**Glycoside transferase family 2 (BT_3622), Bacteroides thetaiotaomicron**

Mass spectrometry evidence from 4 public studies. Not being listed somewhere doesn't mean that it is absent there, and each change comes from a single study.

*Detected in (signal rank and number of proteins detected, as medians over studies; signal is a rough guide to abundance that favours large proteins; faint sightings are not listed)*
* cultured cells (Bacteroides thetaiotaomicron with Agathobacter rectalis) — rank 920 of 2000 (1 study)
* cultured cells — rank 960 of 1900 (4 studies, 760 to 1300)

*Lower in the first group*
* BT1221 (G6PDH) deletion vs wild type — whole cells of Bacteroides thetaiotaomicron VPI-5482 — 2× (n=6)
* rokA (glucokinase) deletion vs wild type — whole cells of Bacteroides thetaiotaomicron VPI-5482 — 1.8× (n=5)